**Ethylene exposure in methane-grown Methylohalobius crimeensis 10Ki (1 to 225 of 450)**

Methylohalobius crimeensis is an obligate methanotroph that cannot grow on ethylene. Its particulate methane monooxygenase can still co-oxidize ethylene to epoxyethane, a reactive and toxic epoxide. The genome carries a gene cluster resembling the coenzyme M-dependent epoxide pathways of alkene-degrading bacteria, which convert epoxyethane to acetyl-CoA. Methane-grown cultures were exposed to 0.125% ethylene alongside methane for 10 days and compared with cultures on methane alone.

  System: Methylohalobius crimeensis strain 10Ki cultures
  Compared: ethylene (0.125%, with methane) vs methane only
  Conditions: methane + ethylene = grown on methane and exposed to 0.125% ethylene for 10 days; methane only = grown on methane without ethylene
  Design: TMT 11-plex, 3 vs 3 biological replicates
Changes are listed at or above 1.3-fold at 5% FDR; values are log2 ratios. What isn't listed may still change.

Of 1771 proteins tested, 168 were higher and 282 lower in “methane + ethylene” than in “methane only”.

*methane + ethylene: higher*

| Gene or accession | Name | Log2 fold change |
| --- | --- | --- |
| WP_022949752.1 | SDR family NAD(P)-dependent oxidoreductase | +3.4 |
| WP_022949132.1 | hypothetical protein | +3.1 |
| WP_022949039.1 | tRNA (adenosine(37)-N6)-dimethylallyltransferase MiaA | +3.0 |
| WP_022949755.1 | NAD(P)/FAD-dependent oxidoreductase | +2.8 |
| WP_026596657.1 | aldehyde dehydrogenase family protein | +2.7 |
| WP_022949753.1 | cobalamin-independent methionine synthase II family protein | +2.4 |
| WP_022949751.1 | CoA-transferase | +2.3 |
| WP_022949746.1 | acetate--CoA ligase family protein | +2.2 |
| WP_200861590.1 | phosphosulfolactate synthase | +2.2 |
| WP_022949748.1 | adenylosuccinate lyase family protein | +2.2 |
| WP_200861589.1 | D-cysteine desulfhydrase family protein | +1.9 |
| WP_022949214.1 | ATP-binding protein | +1.8 |
| WP_022949749.1 | lyase family protein | +1.8 |
| WP_022949750.1 | glutaconate CoA-transferase | +1.6 |
| WP_321162851.1 | 3-oxoacyl-ACP reductase FabG | +1.5 |
| WP_022948865.1 | hypothetical protein | +1.5 |
| WP_022947577.1 | glutamyl-tRNA reductase | +1.3 |
| WP_022948636.1 | 6-phosphofructokinase | +1.2 |
| WP_022947536.1 | TonB-dependent receptor | +1.2 |
| WP_022948231.1 | TetR/AcrR family transcriptional regulator | +1.2 |
| WP_026596428.1 | ABC transporter ATP-binding protein | +1.2 |
| WP_022949177.1 | nicotinate phosphoribosyltransferase | +1.2 |
| WP_022949502.1 | hypothetical protein | +1.1 |
| WP_022948624.1 | ferritin-like domain-containing protein | +1.1 |
| WP_022949247.1 | glycogen/starch/alpha-glucan phosphorylase | +1.1 |
| WP_022947447.1 | hypothetical protein | +1.0 |
| WP_022947721.1 | UDP-N-acetylglucosamine 1-carboxyvinyltransferase | +1.0 |
| WP_022949698.1 | glycogen/starch/alpha-glucan phosphorylase | +1.0 |
| WP_022949319.1 | phosphomethylpyrimidine synthase ThiC | +1.0 |
| WP_022949243.1 | SDR family NAD(P)-dependent oxidoreductase | +0.9 |
| WP_235044561.1 | class I SAM-dependent methyltransferase | +0.9 |
| WP_161624021.1 | DUF2490 domain-containing protein | +0.9 |
| WP_051149850.1 | alanine racemase | +0.9 |
| WP_022947206.1 | DNA mismatch repair protein MutS | +0.8 |
| WP_022950142.1 | 2-hydroxyacid dehydrogenase | +0.8 |
| WP_022949899.1 | DJ-1/PfpI family protein | +0.8 |
| WP_022948183.1 | hypothetical protein | +0.8 |
| WP_022947286.1 | hypothetical protein | +0.8 |
| WP_022948912.1 | NADP-dependent isocitrate dehydrogenase | +0.8 |
| WP_022949907.1 | cobalamin-independent methionine synthase II family protein | +0.8 |
| WP_022949249.1 | PQQ-dependent sugar dehydrogenase | +0.8 |
| WP_022948158.1 | carbamoyltransferase HypF | +0.8 |
| WP_040574325.1 | carbohydrate kinase | +0.8 |
| WP_022948233.1 | YncE family protein | +0.8 |
| WP_022949250.1 | hypothetical protein | +0.7 |
| WP_022948281.1 | peptidoglycan DD-metalloendopeptidase family protein | +0.7 |
| WP_022949006.1 | DegT/DnrJ/EryC1/StrS family aminotransferase | +0.7 |
| WP_022948058.1 | biotin synthase BioB | +0.7 |
| WP_022947849.1 | ribosome small subunit-dependent | +0.7 |
| WP_084684918.1 | flagellar basal body P-ring formation chaperone FlgA | +0.7 |
| WP_022949939.1 | nucleotide exchange factor | +0.7 |
| WP_022949084.1 | succinylglutamate desuccinylase/aspartoacylase family protein | +0.7 |
| WP_022947140.1 | single-stranded DNA-binding protein | +0.7 |
| WP_022948444.1 | 4a-hydroxytetrahydrobiopterin dehydratase | +0.7 |
| WP_200861606.1 | tRNA uridine-5-carboxymethylaminomethyl(34) synthesis | +0.7 |
| WP_022948682.1 | urease subunit alpha | +0.7 |
| WP_022947345.1 | hypothetical protein | +0.6 |
| WP_022947657.1 | protein TadZ | +0.6 |
| WP_022949199.1 | PAS domain-containing protein | +0.6 |
| WP_026596359.1 | NAD+ synthase | +0.6 |
| WP_022947632.1 | hypothetical protein | +0.6 |
| WP_022948828.1 | MBL fold metallo-hydrolase | +0.6 |
| WP_022948987.1 | OmpA family protein | +0.6 |
| WP_022947352.1 | universal stress protein | +0.6 |
| WP_022947438.1 | caspase family protein | +0.6 |
| WP_022950106.1 | adenosylcobalamin-dependent ribonucleoside-diphosphate reductase | +0.6 |
| WP_022949669.1 | porin | +0.6 |
| WP_022948620.1 | glycine oxidase ThiO | +0.6 |
| WP_022947288.1 | aconitate hydratase | +0.6 |
| WP_022949466.1 | 5-(carboxyamino)imidazole ribonucleotide synthase | +0.6 |
| WP_022948961.1 | beta-ketoacyl-ACP synthase I | +0.6 |
| WP_022949042.1 | acetylornithine transaminase | +0.6 |
| WP_022947658.1 | type II and III secretion system protein family protein | +0.6 |
| WP_022950092.1 | pyridoxal phosphate-dependent aminotransferase | +0.6 |
| WP_161624010.1 | methyl-accepting chemotaxis protein | +0.6 |
| WP_022949926.1 | PQQ-dependent sugar dehydrogenase | +0.6 |
| WP_040575096.1 | DUF547 domain-containing protein | +0.6 |
| WP_022949362.1 | uroporphyrinogen-III synthase | +0.6 |
| WP_022947968.1 | flavin reductase family protein | +0.6 |
| WP_235044549.1 | TRAP transporter large permease | +0.6 |
| WP_022948882.1 | Glu/Leu/Phe/Val dehydrogenase dimerization domain-containing protein | +0.6 |
| WP_022949203.1 | hypothetical protein | +0.6 |
| WP_022947975.1 | guanine deaminase | +0.6 |
| WP_022949365.1 | ThiF family adenylyltransferase | +0.6 |
| WP_022948351.1 | 2-oxoglutarate dehydrogenase E1 component | +0.5 |
| WP_022949198.1 | phosphate/phosphite/phosphonate ABC transporter substrate-binding protein | +0.5 |
| WP_022947750.1 | ribose-phosphate pyrophosphokinase | +0.5 |
| WP_022949923.1 | FMN-binding glutamate synthase family protein | +0.5 |
| WP_022946977.1 | hypothetical protein | +0.5 |
| WP_022949914.1 | carboxymuconolactone decarboxylase family protein | +0.5 |
| WP_022947665.1 | glycine--tRNA ligase subunit alpha | +0.5 |
| WP_022950152.1 | bestrophin family ion channel | +0.5 |
| WP_022948154.1 | oxidoreductase | +0.5 |
| WP_022947709.1 | cAMP-activated global transcriptional regulator CRP | +0.5 |
| WP_022949030.1 | type I glyceraldehyde-3-phosphate dehydrogenase | +0.5 |
| WP_022949322.1 | NnrU family protein | +0.5 |
| WP_022947165.1 | prolipoprotein diacylglyceryl transferase | +0.5 |
| WP_022947653.1 | tetratricopeptide repeat protein | +0.5 |
| WP_022948930.1 | cation-translocating P-type ATPase | +0.5 |
| WP_022947811.1 | kelch repeat-containing protein | +0.5 |
| WP_022947875.1 | flagellar biosynthesis protein FlhA | +0.5 |
| WP_022949922.1 | acetolactate synthase large subunit | +0.5 |
| WP_235044579.1 | cation-transporting P-type ATPase | +0.5 |
| WP_022947659.1 | Flp pilus assembly protein CpaB | +0.5 |
| WP_022948376.1 | orotidine-5'-phosphate decarboxylase | +0.5 |
| WP_022948820.1 | efflux RND transporter permease subunit | +0.5 |
| WP_022948974.1 | EAL domain-containing protein | +0.5 |
| WP_022949394.1 | ABC transporter ATP-binding protein | +0.5 |
| WP_022947184.1 | acetolactate synthase 3 large subunit | +0.5 |
| WP_022947930.1 | LysR family transcriptional regulator | +0.5 |
| WP_022948054.1 | ATP-dependent DNA helicase RecG | +0.5 |
| WP_022947716.1 | cytochrome bc complex cytochrome b subunit | +0.5 |

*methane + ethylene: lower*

| Id | Description | Log2 fold change |
| --- | --- | --- |
| WP_022949022.1 | 50S ribosomal protein L33 | -1.7 |
| WP_022947607.1 | 50S ribosomal protein L24 | -1.7 |
| WP_022949566.1 | 30S ribosomal protein S20 | -1.6 |
| WP_022949644.1 | 50S ribosomal protein L34 | -1.6 |
| WP_022948583.1 | SulP family inorganic anion transporter | -1.5 |
| WP_022947596.1 | 50S ribosomal protein L3 | -1.5 |
| WP_022947604.1 | 50S ribosomal protein L29 | -1.5 |
| WP_022948891.1 | 50S ribosomal protein L19 | -1.5 |
| WP_022948745.1 | acyl-[ACP]--phospholipid O-acyltransferase | -1.5 |
| WP_022949885.1 | DNRLRE domain-containing protein | -1.5 |
| WP_022947598.1 | 50S ribosomal protein L23 | -1.5 |
| WP_084684920.1 | gas vesicle protein | -1.5 |
| WP_022947306.1 | RNA-binding protein | -1.4 |
| WP_022948544.1 | 30S ribosomal protein S15 | -1.4 |
| WP_022947614.1 | 50S ribosomal protein L30 | -1.3 |
| WP_022948773.1 | 50S ribosomal protein L32 | -1.3 |
| WP_022948950.1 | branched-chain amino acid transaminase | -1.3 |
| WP_026596227.1 | 30S ribosomal protein S4 | -1.3 |
| WP_022950148.1 | bacterioferritin | -1.3 |
| WP_022949483.1 | GvpL/GvpF family gas vesicle protein | -1.3 |
| WP_022948460.1 | ferric iron uptake transcriptional regulator | -1.3 |
| WP_022949611.1 | tryptophan synthase subunit alpha | -1.3 |
| WP_022949021.1 | 50S ribosomal protein L28 | -1.3 |
| WP_022949486.1 | sigma-54 dependent transcriptional regulator | -1.2 |
| WP_022947586.1 | 50S ribosomal protein L11 | -1.2 |
| WP_022947615.1 | 50S ribosomal protein L15 | -1.2 |
| WP_022949562.1 | 50S ribosomal protein L21 | -1.2 |
| WP_026596263.1 | acetyl-CoA carboxylase biotin carboxyl carrier protein | -1.2 |
| WP_022947562.1 | transglutaminase-like domain-containing protein | -1.2 |
| WP_235044663.1 | lytic murein transglycosylase B | -1.2 |
| WP_022947605.1 | 30S ribosomal protein S17 | -1.2 |
| WP_161623984.1 | lipopolysaccharide transport periplasmic protein LptA | -1.2 |
| WP_022949314.1 | hypothetical protein | -1.2 |
| WP_022949424.1 | TRL-like family protein | -1.2 |
| WP_022947595.1 | 30S ribosomal protein S10 | -1.1 |
| WP_026596635.1 | PspA/IM30 family protein | -1.1 |
| WP_022947681.1 | 50S ribosomal protein L20 | -1.1 |
| WP_022948209.1 | DUF4347 domain-containing protein | -1.1 |
| WP_022948602.1 | CoA ester lyase | -1.1 |
| WP_022948999.1 | flagellar filament capping protein FliD | -1.1 |
| WP_026596225.1 | 30S ribosomal protein S8 | -1.1 |
| WP_022949491.1 | GvpL/GvpF family gas vesicle protein | -1.1 |
| WP_022949875.1 | carbonic anhydrase | -1.1 |
| WP_022947597.1 | 50S ribosomal protein L4 | -1.1 |
| WP_022949341.1 | ATP-dependent protease subunit HslV | -1.1 |
| WP_022949563.1 | 50S ribosomal protein L27 | -1.1 |
| WP_022946976.1 | peroxiredoxin | -1.1 |
| WP_026596224.1 | 30S ribosomal protein S7 | -1.0 |
| WP_022948594.1 | formaldehyde-activating enzyme | -1.0 |
| WP_022948342.1 | P-II family nitrogen regulator | -1.0 |
| WP_022948446.1 | GTP cyclohydrolase I FolE | -1.0 |
| WP_022949938.1 | molecular chaperone DnaK | -1.0 |
| WP_022950032.1 | pentapeptide repeat-containing protein | -1.0 |
| WP_022949386.1 | arsenate reductase (glutaredoxin) | -1.0 |
| WP_022947950.1 | flagellar hook-length control protein FliK | -1.0 |
| WP_022948894.1 | 30S ribosomal protein S16 | -1.0 |
| WP_022947776.1 | 30S ribosomal protein S6 | -1.0 |
| WP_022949497.1 | EAL domain-containing response regulator | -1.0 |
| WP_022949166.1 | 50S ribosomal protein L13 | -1.0 |
| WP_022949647.1 | cell division protein FtsZ | -0.9 |
| WP_200861522.1 | M23 family metallopeptidase | -0.9 |
| WP_022949076.1 | cytochrome c peroxidase | -0.9 |
| WP_022947479.1 | 4-hydroxy-3-methylbut-2-enyl diphosphate reductase | -0.9 |
| WP_022947500.1 | RdgB/HAM1 family non-canonical purine NTP pyrophosphatase | -0.9 |
| WP_022949668.1 | glutamate--ammonia ligase | -0.9 |
| WP_022947779.1 | 50S ribosomal protein L9 | -0.9 |
| WP_022950105.1 | HPF/RaiA family ribosome-associated protein | -0.9 |
| WP_022948260.1 | hypothetical protein | -0.9 |
| WP_235044582.1 | outer membrane lipoprotein-sorting protein | -0.9 |
| WP_022947493.1 | NAD(P)-dependent methylenetetrahydromethanopterin dehydrogenase | -0.9 |
| WP_022948298.1 | OmpH family outer membrane protein | -0.9 |
| WP_022947601.1 | 50S ribosomal protein L22 | -0.9 |
| WP_022949561.1 | octaprenyl diphosphate synthase | -0.9 |
| WP_022947486.1 | cytochrome-c peroxidase | -0.8 |
| WP_022947755.1 | adenosylmethionine decarboxylase | -0.8 |
| WP_022948880.1 | hypothetical protein | -0.8 |
| WP_022947621.1 | 50S ribosomal protein L17 | -0.8 |
| WP_022947608.1 | 50S ribosomal protein L5 | -0.8 |
| WP_022947998.1 | heavy-metal-associated domain-containing protein | -0.8 |
| WP_022947581.1 | 50S ribosomal protein L25/general stress protein Ctc | -0.8 |
| WP_022947110.1 | GYD domain-containing protein | -0.8 |
| WP_026596231.1 | c-type cytochrome | -0.8 |
| WP_022947600.1 | 30S ribosomal protein S19 | -0.8 |
| WP_022948798.1 | trigger factor | -0.8 |
| WP_022947307.1 | UbiH/UbiF/VisC/COQ6 family ubiquinone biosynthesis hydroxylase | -0.8 |
| WP_022949222.1 | hypothetical protein | -0.8 |
| WP_022948549.1 | BCAM0308 family protein | -0.8 |
| WP_022948285.1 | protein-export chaperone SecB | -0.8 |
| WP_022947587.1 | 50S ribosomal protein L1 | -0.8 |
| WP_026596397.1 | XrtA-associated tyrosine autokinase | -0.8 |
| WP_040574808.1 | ribosome maturation factor RimP | -0.8 |
| WP_022949485.1 | Hsp20/alpha crystallin family protein | -0.8 |
| WP_022947384.1 | hypothetical protein | -0.8 |
| WP_026596297.1 | formate dehydrogenase subunit gamma | -0.8 |
| WP_022947713.1 | ClpXP protease specificity-enhancing factor | -0.8 |
| WP_022947611.1 | 50S ribosomal protein L6 | -0.8 |
| WP_022948603.1 | nucleoside-diphosphate kinase | -0.8 |
| WP_022948910.1 | 5'/3'-nucleotidase SurE | -0.8 |
| WP_022948720.1 | PilZ domain-containing protein | -0.7 |
| WP_026596253.1 | aspartate 1-decarboxylase | -0.7 |
| WP_022948842.1 | cupin domain-containing protein | -0.7 |
| WP_022949309.1 | universal stress protein | -0.7 |
| WP_022949830.1 | ferritin-like domain-containing protein | -0.7 |
| WP_022949311.1 | P-II family nitrogen regulator | -0.7 |
| WP_022947239.1 | polysaccharide pyruvyl transferase family protein | -0.7 |
| WP_022947994.1 | pyridoxine 5'-phosphate synthase | -0.7 |
| WP_022948928.1 | hypothetical protein | -0.7 |
| WP_022948771.1 | beta-ketoacyl-ACP synthase III | -0.7 |
| WP_022948581.1 | hydrogenase 4 subunit B | -0.7 |
| WP_022947599.1 | 50S ribosomal protein L2 | -0.7 |
| WP_022947491.1 | transporter associated domain-containing protein | -0.7 |
| WP_051149862.1 | penicillin-binding protein 2 | -0.7 |
| WP_022947519.1 | PepSY domain-containing protein | -0.7 |

Most of the largest increases are proteins of the likely epoxide gene cluster, many with consecutive accession numbers. They include a cobalamin-independent methionine synthase-like protein (the family of EtnE), CoA-transferases, an acetate–CoA ligase-like protein and an aldehyde dehydrogenase. The cluster also holds phosphosulfolactate synthase and a D-cysteine desulfhydrase-like protein, consistent with coenzyme M biosynthesis. Many ribosomal proteins fall, which fits the growth inhibition that ethylene causes in this organism.